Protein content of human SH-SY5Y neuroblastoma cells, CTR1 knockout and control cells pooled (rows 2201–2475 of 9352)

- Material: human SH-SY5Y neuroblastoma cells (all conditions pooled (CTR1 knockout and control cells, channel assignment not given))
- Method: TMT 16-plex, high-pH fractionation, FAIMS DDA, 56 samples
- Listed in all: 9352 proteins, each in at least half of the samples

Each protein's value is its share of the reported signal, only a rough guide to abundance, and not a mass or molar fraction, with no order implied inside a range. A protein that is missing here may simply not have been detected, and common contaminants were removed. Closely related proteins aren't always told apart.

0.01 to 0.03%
- Aladin (AAAS) [Q9NRG9]
- Protein AATF (AATF) [Q9NY61]
- Multidrug resistance-associated protein 1 (ABCC1) [P33527]
- Actin-related protein 10 (ACTR10) [Q9NZ32]
- ADP-ribosylhydrolase ARH3 (ADPRS) [Q9NX46]
- Axin interactor, dorsalization-associated protein (AIDA) [Q96BJ3]
- Adenylate kinase isoenzyme 1 (AK1) [P00568]
- RAC-beta serine/threonine-protein kinase (AKT2) [P31751]
- Fructose-bisphosphate aldolase C (ALDOC) [P09972]
- Apoptotic protease-activating factor 1 (APAF1) [O14727]
- ADP-ribosylation factor GTPase-activating protein 2 (ARFGAP2) [Q8N6H7]
- Rho guanine nucleotide exchange factor 11 (ARHGEF11) [O15085]
- LisH domain-containing protein ARMC9 (ARMC9) [Q7Z3E5]
- Armadillo repeat-containing X-linked protein 2 (ARMCX2) [Q7L311]
- Armadillo repeat-containing X-linked protein 3 (ARMCX3) [Q9UH62]
- Arf-GAP with SH3 domain, ANK repeat and PH domain-containing protein 1 (ASAP1) [Q9ULH1]
- Probable bifunctional dTTP/UTP pyrophosphatase/methyltransferase protein (ASMTL) [O95671]
- Abnormal spindle-like microcephaly-associated protein (ASPM) [Q8IZT6]
- ATPase family AAA domain-containing protein 2B (ATAD2B) [Q9ULI0]
- Sodium/potassium-transporting ATPase subunit beta-3 (ATP1B3) [P54709]
- ATPase inhibitor, mitochondrial (ATP5IF1) [Q9UII2]
- ATP synthase F(0) complex subunit j, mitochondrial (ATP5MJ) [P56378]
- Protein BUD31 homolog (BUD31) [P41223]
- Splicing factor C9orf78 (C9orf78) [Q9NZ63]
- Probable cysteine--tRNA ligase, mitochondrial (CARS2) [Q9HA77]
- Coiled-coil and C2 domain-containing protein 1A (CC2D1A) [Q6P1N0]
- Mitochondrial potassium channel (CCDC51) [Q96ER9]
- Cell division cycle protein 27 homolog (CDC27) [P30260]
- Cyclin-dependent kinase 2 (CDK2) [P24941]
- CDKN2A-interacting protein (CDKN2AIP) [Q9NXV6]
- Centrosomal protein of 131 kDa (CEP131) [Q9UPN4]
- Centrosomal protein of 44 kDa (CEP44) [Q9C0F1]
- Craniofacial development protein 1 (CFDP1) [Q9UEE9]
- Chromodomain-helicase-DNA-binding protein 3 (CHD3) [Q12873]
- Rab proteins geranylgeranyltransferase component A 2 (CHML) [P26374]
- Cold-inducible RNA-binding protein (CIRBP) [Q14011]
- CAP-Gly domain-containing linker protein 1 (CLIP1) [P30622]
- CCR4-NOT transcription complex subunit 9 (CNOT9) [Q92600]
- Protein canopy homolog 2 (CNPY2) [Q9Y2B0]
- Protein canopy homolog 3 (CNPY3) [Q9BT09]
- Contactin-1 (CNTN1) [Q12860]
- Conserved oligomeric Golgi complex subunit 2 (COG2) [Q14746]
- Conserved oligomeric Golgi complex subunit 5 (COG5) [Q9UP83]
- COP9 signalosome complex subunit 6 (COPS6) [Q7L5N1]
- Coronin-7 (CORO7) [P57737]
- Cytochrome c oxidase subunit 5B, mitochondrial (COX5B) [P10606]
- Oxygen-dependent coproporphyrinogen-III oxidase, mitochondrial (CPOX) [P36551]
- Cellular retinoic acid-binding protein 1 (CRABP1) [P29762]
- Adapter molecule crk (CRK) [P46108]
- Crk-like protein (CRKL) [P46109]
- Casein kinase I isoform epsilon (CSNK1E) [P49674]
- Cleavage stimulation factor subunit 2 tau variant (CSTF2T) [Q9H0L4]
- CTTNBP2 N-terminal-like protein (CTTNBP2NL) [Q9P2B4]
- CXXC motif containing zinc binding protein (CZIB) [Q9NWV4]
- Lariat debranching enzyme (DBR1) [Q9UK59]
- Dynactin subunit 4 (DCTN4) [Q9UJW0]
- Neuronal migration protein doublecortin (DCX) [O43602]
- ATP-dependent DNA helicase DDX31 (DDX31) [Q9H8H2]
- ATP-dependent RNA helicase DDX39A (DDX39A) [O00148]
- Probable ATP-dependent RNA helicase DDX47 (DDX47) [Q9H0S4]
- Probable ATP-dependent RNA helicase DDX49 (DDX49) [Q9Y6V7]
- ATP-dependent RNA helicase DDX55 (DDX55) [Q8NHQ9]
- DENN domain-containing protein 4C (DENND4C) [Q5VZ89]
- Deoxyribose-phosphate aldolase (DERA) [Q9Y315]
- Endoribonuclease Dicer (DICER1) [Q9UPY3]
- Disks large-associated protein 5 (DLGAP5) [Q15398]
- Dedicator of cytokinesis protein 11 (DOCK11) [Q5JSL3]
- Dr1-associated corepressor (DRAP1) [Q14919]
- Cytoplasmic dynein 2 heavy chain 1 (DYNC2H1) [Q8NCM8]
- Enhancer of mRNA-decapping protein 3 (EDC3) [Q96F86]
- EH domain-containing protein 4 (EHD4) [Q9H223]
- Histone-lysine N-methyltransferase EHMT1 (EHMT1) [Q9H9B1]
- Translation initiation factor eIF2B subunit epsilon (EIF2B5) [Q13144]
- EARP and GARP complex-interacting protein 1 (EIPR1) [Q53HC9]
- Elongator complex protein 3 (ELP3) [Q9H9T3]
- Emerin (EMD) [P50402]
- E1A-binding protein p400 (EP400) [Q96L91]
- Erbin (ERBIN) [Q96RT1]
- General transcription and DNA repair factor IIH helicase/translocase subunit XPB (ERCC3) [P19447]
- Endoplasmic reticulum lectin 1 (ERLEC1) [Q96DZ1]
- Exosome complex component RRP42 (EXOSC7) [Q15024]
- Protein FAM136A (FAM136A) [Q96C01]
- FAST kinase domain-containing protein 5, mitochondrial (FASTKD5) [Q7L8L6]
- NADPH:adrenodoxin oxidoreductase, mitochondrial (FDXR) [P22570]
- FAD synthase (FLAD1) [Q8NFF5]
- Focadhesin (FOCAD) [Q5VW36]
- RNA-binding protein FXR2 (FXR2) [P51116]
- Transcriptional repressor p66-alpha (GATAD2A) [Q86YP4]
- Transcriptional repressor p66-beta (GATAD2B) [Q8WXI9]
- Ganglioside-induced differentiation-associated protein 1 (GDAP1) [Q8TB36]
- Glycerol kinase (GK) [P32189]
- Guanine nucleotide-binding protein G(i) subunit alpha-3 (GNAI3) [P08754]
- N-acetylglucosamine-6-sulfatase (GNS) [P15586]
- G-protein-signaling modulator 1 (GPSM1) [Q86YR5]
- Glutathione peroxidase 1 (GPX1) [P07203]
- Transcription initiation factor IIB (GTF2B) [Q00403]
- General transcription factor 3C polypeptide 2 (GTF3C2) [Q8WUA4]
- Hydroxyacylglutathione hydrolase, mitochondrial (HAGH) [Q16775]
- Histidine--tRNA ligase, mitochondrial (HARS2) [P49590]
- E3 ubiquitin-protein ligase HECTD3 (HECTD3) [Q5T447]
- Probable E3 ubiquitin-protein ligase HERC1 (HERC1) [Q15751]
- Helicase-like transcription factor (HLTF) [Q14527]
- Porphobilinogen deaminase (HMBS) [P08397]
- Histone PARylation factor 1 (HPF1) [Q9NWY4]
- Heat shock 70 kDa protein 13 (HSPA13) [P48723]
- Huntingtin-interacting protein K (HYPK) [Q9NX55]
- Immunoglobulin superfamily member 3 (IGSF3) [O75054]
- Inhibitor of nuclear factor kappa-B kinase-interacting protein (IKBIP) [Q70UQ0]
- Integrator complex subunit 3 (INTS3) [Q68E01]
- Insulin receptor substrate 2 (IRS2) [Q9Y4H2]
- Isochorismatase domain-containing protein 1 (ISOC1) [Q96CN7]
- Pre-mRNA-splicing factor ISY1 homolog (ISY1) [Q9ULR0]
- Jupiter microtubule associated homolog 1 (JPT1) [Q9UK76]
- Junction plakoglobin (JUP) [P14923]
- KH domain-containing, RNA-binding, signal transduction-associated protein 3 (KHDRBS3) [O75525]
- Kinesin-like protein KIF26B (KIF26B) [Q2KJY2]
- KIF-binding protein (KIFBP) [Q96EK5]
- Histone-lysine N-methyltransferase 2D (KMT2D) [O14686]
- Importin subunit alpha-4 (KPNA3) [O00505]
- L-2-hydroxyglutarate dehydrogenase, mitochondrial (L2HGDH) [Q9H9P8]
- Ribosomal biogenesis protein LAS1L (LAS1L) [Q9Y4W2]
- Lipid droplet-associated hydrolase (LDAH) [Q9H6V9]
- Galectin-3 (LGALS3) [P17931]
- LIM and senescent cell antigen-like-containing domain protein 1 (LIMS1) [P48059]
- Volume-regulated anion channel subunit LRRC8A (LRRC8A) [Q8IWT6]
- U6 snRNA-associated Sm-like protein LSm2 (LSM2) [Q9Y333]
- Putative nucleotidyltransferase MAB21L1 (MAB21L1) [Q13394]
- Membrane-associated guanylate kinase, WW and PDZ domain-containing protein 3 (MAGI3) [Q5TCQ9]
- Mesencephalic astrocyte-derived neurotrophic factor (MANF) [P55145]
- Microtubule-associated protein 1S (MAP1S) [Q66K74]
- MAP kinase-activated protein kinase 2 (MAPKAPK2) [P49137]
- Methyl-CpG-binding domain protein 3 (MBD3) [O95983]
- Mediator of RNA polymerase II transcription subunit 16 (MED16) [Q9Y2X0]
- Mediator of RNA polymerase II transcription subunit 23 (MED23) [Q9ULK4]
- Methionine aminopeptidase 2 (METAP2) [P50579]
- Mitochondrial genome maintenance exonuclease 1 (MGME1) [Q9BQP7]
- Calcium uptake protein 1, mitochondrial (MICU1) [Q9BPX6]
- GATOR2 complex protein MIOS (MIOS) [Q9NXC5]
- Methylmalonyl-CoA mutase, mitochondrial (MMUT) [P22033]
- Large ribosomal subunit protein uL1m (MRPL1) [Q9BYD6]
- Large ribosomal subunit protein mL45 (MRPL45) [Q9BRJ2]
- Large ribosomal subunit protein mL62 (MRPL58) [Q14197]
- Small ribosomal subunit protein uS15m (MRPS15) [P82914]
- Small ribosomal subunit protein mS23 (MRPS23) [Q9Y3D9]
- Small ribosomal subunit protein mS35 (MRPS35) [P82673]
- Small ribosomal subunit protein uS7m (MRPS7) [Q9Y2R9]
- NAD(P)H-hydrate epimerase (NAXE) [Q8NCW5]
- Nuclear cap-binding protein subunit 3 (NCBP3) [Q53F19]
- Neurochondrin (NCDN) [Q9UBB6]
- NADH dehydrogenase [ubiquinone] flavoprotein 2, mitochondrial (NDUFV2) [P19404]
- Serine/threonine-protein kinase Nek1 (NEK1) [Q96PY6]
- Negative elongation factor C/D (NELFCD) [Q8IXH7]
- RNA-binding protein NOB1 (NOB1) [Q9ULX3]
- Nucleolar complex protein 4 homolog (NOC4L) [Q9BVI4]
- Nucleolar protein 16 (NOP16) [Q9Y3C1]
- Neuronal cell adhesion molecule (NRCAM) [Q92823]
- NEDD8 ultimate buster 1 (NUB1) [Q9Y5A7]
- Nucleobindin-2 (NUCB2) [P80303]
- Protein numb homolog (NUMB) [P49757]
- Nucleoporin Nup37 (NUP37) [Q8NFH4]
- Nuclear valosin-containing protein-like (NVL) [O15381]
- OCIA domain-containing protein 1 (OCIAD1) [Q9NX40]
- OCIA domain-containing protein 2 (OCIAD2) [Q56VL3]
- Protein odr-4 homolog (ODR4) [Q5SWX8]
- Origin recognition complex subunit 3 (ORC3) [Q9UBD5]
- Protein OS-9 (OS9) [Q13438]
- Oxysterol-binding protein-related protein 1 (OSBPL1A) [Q9BXW6]
- Serine/threonine-protein kinase PAK 4 (PAK4) [O96013]
- Poly(A)-specific ribonuclease PARN (PARN) [O95453]
- Protein PAT1 homolog 1 (PATL1) [Q86TB9]
- Pre-mRNA cleavage complex 2 protein Pcf11 (PCF11) [O94913]
- Pyruvate dehydrogenase protein X component, mitochondrial (PDHX) [O00330]
- PDZ and LIM domain protein 7 (PDLIM7) [Q9NR12]
- 3-phosphoinositide-dependent protein kinase 1 (PDPK1) [O15530]
- Prefoldin subunit 5 (PFDN5) [Q99471]
- PHD finger protein 14 (PHF14) [O94880]
- Phosphatidylinositol 4-kinase alpha (PI4KA) [P42356]
- 1-phosphatidylinositol 3-phosphate 5-kinase (PIKFYVE) [Q9Y2I7]
- Peptidyl-prolyl cis-trans isomerase NIMA-interacting 1 (PIN1) [Q13526]
- Peptidyl-prolyl cis-trans isomerase NIMA-interacting 4 (PIN4) [Q9Y237]
- Patatin-like phospholipase domain-containing protein 6 (PNPLA6) [Q8IY17]
- GDP-fucose protein O-fucosyltransferase 1 (POFUT1) [Q9H488]
- Protein O-glucosyltransferase 3 (POGLUT3) [Q7Z4H8]
- Polymerase delta-interacting protein 3 (POLDIP3) [Q9BY77]
- DNA-directed RNA polymerase III subunit RPC5 (POLR3E) [Q9NVU0]
- Liprin-alpha-1 (PPFIA1) [Q13136]
- RING-type E3 ubiquitin-protein ligase PPIL2 (PPIL2) [Q13356]
- Peptidyl-prolyl cis-trans isomerase-like 4 (PPIL4) [Q8WUA2]
- Protein phosphatase 1F (PPM1F) [P49593]
- Peroxiredoxin-4 (PRDX4) [Q13162]
- cAMP-dependent protein kinase type II-beta regulatory subunit (PRKAR2B) [P31323]
- Mitochondrial ribonuclease P catalytic subunit (PRORP) [O15091]
- Peroxiredoxin-like 2A (PRXL2A) [Q9BRX8]
- Transcriptional activator protein Pur-alpha (PURA) [Q00577]
- Glycogen phosphorylase, liver form (PYGL) [P06737]
- Dihydropteridine reductase (QDPR) [P09417]
- Ras-related protein Rab-18 (RAB18) [Q9NP72]
- Ras-related protein Rab-1B (RAB1B) [Q9H0U4]
- Ras-related protein Rab-4A (RAB4A) [P20338]
- mRNA export factor RAE1 (RAE1) [P78406]
- Ran-binding protein 3 (RANBP3) [Q9H6Z4]
- Ras GTPase-activating protein 1 (RASA1) [P20936]
- RNA binding protein fox-1 homolog 2 (RBFOX2) [O43251]
- Retinol dehydrogenase 11 (RDH11) [Q8TC12]
- Proto-oncogene tyrosine-protein kinase receptor Ret (RET) [P07949]
- RNA exonuclease 4 (REXO4) [Q9GZR2]
- Raftlin (RFTN1) [Q14699]
- Mitochondrial Rho GTPase 1 (RHOT1) [Q8IXI2]
- mRNA-capping enzyme (RNGTT) [O60942]
- Large ribosomal subunit protein eL22 (RPL22) [P35268]
- Protein RUFY3 (RUFY3) [Q7L099]
- Protein SAAL1 (SAAL1) [Q96ER3]
- Deoxynucleoside triphosphate triphosphohydrolase SAMHD1 (SAMHD1) [Q9Y3Z3]
- Splicing factor, arginine/serine-rich 19 (SCAF1) [Q9H7N4]
- Signal peptidase complex catalytic subunit SEC11A (SEC11A) [P67812]
- Protein transport protein Sec23A (SEC23A) [Q15436]
- Protein transport protein Sec24B (SEC24B) [O95487]
- Histone-lysine N-methyltransferase SETD2 (SETD2) [Q9BYW2]
- Histone-lysine N-methyltransferase SETDB1 (SETDB1) [Q15047]
- Splicing factor 3B subunit 6 (SF3B6) [Q9Y3B4]
- Splicing factor, suppressor of white-apricot homolog (SFSWAP) [Q12872]
- SHC-transforming protein 1 (SHC1) [P29353]
- Shootin-1 (SHTN1) [A0MZ66]
- Mitochondrial glutamate carrier 1 (SLC25A22) [Q9H936]
- ADP/ATP translocase 2 (SLC25A5) [P05141]
- Synaptosomal-associated protein 29 (SNAP29) [O95721]
- Small nuclear ribonucleoprotein E (SNRPE) [P62304]
- Small nuclear ribonucleoprotein G (SNRPG) [P62308]
- NHP2-like protein 1 (SNU13) [P55769]
- Sorting nexin-4 (SNX4) [O95219]
- Superoxide dismutase [Mn], mitochondrial (SOD2) [P04179]
- Serine palmitoyltransferase 2 (SPTLC2) [O15270]
- Signal recognition particle receptor subunit beta (SRPRB) [Q9Y5M8]
- Cohesin subunit SA-1 (STAG1) [Q8WVM7]
- Signal transducing adapter molecule 1 (STAM) [Q92783]
- STAM-binding protein (STAMBP) [O95630]
- STE20/SPS1-related proline-alanine-rich protein kinase (STK39) [Q9UEW8]
- Dolichyl-diphosphooligosaccharide--protein glycosyltransferase subunit STT3B (STT3B) [Q8TCJ2]
- Syntaxin-binding protein 3 (STXBP3) [O00186]
- ATP-dependent RNA helicase SUPV3L1, mitochondrial (SUPV3L1) [Q8IYB8]
- Synaptotagmin-1 (SYT1) [P21579]
- Transforming acidic coiled-coil-containing protein 3 (TACC3) [Q9Y6A5]
- TBC1 domain family member 9B (TBC1D9B) [Q66K14]
- F-box-like/WD repeat-containing protein TBL1X (TBL1X) [O60907]
- Telomere length regulation protein TEL2 homolog (TELO2) [Q9Y4R8]
- Telomeric repeat-binding factor 2-interacting protein 1 (TERF2IP) [Q9NYB0]
- tRNA (32-2'-O)-methyltransferase regulator THADA (THADA) [Q6YHU6]
- THO complex subunit 6 (THOC6) [Q86W42]
- Cytotoxic granule associated RNA binding protein TIA1 (TIA1) [P31483]
- Nucleolysin TIAR (TIAL1) [Q01085]
- Mitochondrial import inner membrane translocase subunit Tim10 (TIMM10) [P62072]
- Complex I assembly factor TIMMDC1, mitochondrial (TIMMDC1) [Q9NPL8]
- Tight junction protein 2 (TJP2) [Q9UDY2]
- Serine/threonine-protein kinase tousled-like 2 (TLK2) [Q86UE8]
- TATA element modulatory factor (TMF1) [P82094]
- Tropomodulin-3 (TMOD3) [Q9NYL9]
- DNA topoisomerase 2-binding protein 1 (TOPBP1) [Q92547]
- E3 ubiquitin-protein ligase TRIM33 (TRIM33) [Q9UPN9]
- Telomerase RNA component interacting RNase (TRIR) [Q9BQ61]
- Terminal uridylyltransferase 4 (TUT4) [Q5TAX3]
- Thioredoxin-like protein 4A (TXNL4A) [P83876]
- Ubiquitin-like modifier-activating enzyme 5 (UBA5) [Q9GZZ9]
- UBX domain-containing protein 1 (UBXN1) [Q04323]
- Ubiquitin-fold modifier-conjugating enzyme 1 (UFC1) [Q9Y3C8]
- Ubiquitin recognition factor in ER-associated degradation protein 1 (UFD1) [Q92890]
- Regulator of nonsense transcripts 2 (UPF2) [Q9HAU5]
- Unhealthy ribosome biogenesis protein 2 homolog (URB2) [Q14146]
- Spermatogenesis-defective protein 39 homolog (VIPAS39) [Q9H9C1]
- Vacuolar protein sorting-associated protein 8 homolog (VPS8) [Q8N3P4]
- Exportin-4 (XPO4) [Q9C0E2]
- 5'-3' exoribonuclease 1 (XRN1) [Q8IZH2]
- 3'-5' RNA helicase YTHDC2 (YTHDC2) [Q9H6S0]
- YTH domain-containing family protein 1 (YTHDF1) [Q9BYJ9]
- Zinc finger CCCH domain-containing protein 4 (ZC3H4) [Q9UPT8]
- MYND-type zinc finger-containing chromatin reader ZMYND8 (ZMYND8) [Q9ULU4]